**CDC48 – Cell division cycle protein 48 homolog in Glycine max [P54774]**

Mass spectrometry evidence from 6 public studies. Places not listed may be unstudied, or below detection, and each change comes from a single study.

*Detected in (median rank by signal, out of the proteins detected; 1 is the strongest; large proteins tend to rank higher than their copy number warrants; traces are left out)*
- seed  rank 260 of 3500 (1 study)
- leaf  rank 1100 of 1900 (3 studies, 310 to 1200)
- alternative protein food  rank 1700 of 4300 (1 study)

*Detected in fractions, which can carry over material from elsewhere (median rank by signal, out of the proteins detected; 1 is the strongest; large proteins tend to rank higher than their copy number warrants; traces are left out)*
- root nodule, mitochondria  rank 280 of 2600 (1 study)